TCDM_06112 (ABC transporter) in Trypanosoma cruzi [V5BCS0]

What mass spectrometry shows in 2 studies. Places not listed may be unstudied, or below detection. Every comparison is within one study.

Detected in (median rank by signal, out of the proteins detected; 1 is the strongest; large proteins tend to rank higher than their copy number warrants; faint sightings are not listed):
cultured cells; no. 1600 of 3400 (2 studies, 1300 to 1800)
cultured cells (Trypanosoma cruzi with Rattus norvegicus); no. 1600 of 3100 (1 study)

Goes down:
cell-derived trypomastigotes vs epimastigotes — Trypanosoma cruzi Sylvio X10 cell culture-derived trypomastigotes from infected H9-C2 cardiomyocyte cultures vs Trypanosoma cruzi Sylvio X10 epimastigotes from axenic culture — 2.6× (n=4)